# Pseudomonas aeruginosa Type IV pilus biogenesis factor PilY1 (pilY1) [Q9HVM8]

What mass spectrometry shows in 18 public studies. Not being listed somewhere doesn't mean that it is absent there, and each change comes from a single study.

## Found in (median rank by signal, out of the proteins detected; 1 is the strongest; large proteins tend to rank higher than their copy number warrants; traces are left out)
- pellicle biofilm  no. 270 of 1800 (1 study)
- cultured cells (Pseudomonas aeruginosa with Pseudomonas phage WCHPA-P1)  no. 680 of 3400 (1 study)
- cultured cells (Pseudomonas aeruginosa with Pseudomonas phage phiKZ)  no. 850 of 3000 (2 studies, 530 to 1200)
- cultured cells  no. 830 of 2600 (15 studies, middle half 530 to 1100)
- intracellular in epithelial cells (Pseudomonas aeruginosa with Homo sapiens)  no. 2300 of 4200 (1 study)

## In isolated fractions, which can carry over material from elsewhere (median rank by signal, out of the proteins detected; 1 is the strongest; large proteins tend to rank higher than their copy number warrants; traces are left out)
- cultured cells, membranes  no. 850 of 3600 (1 study)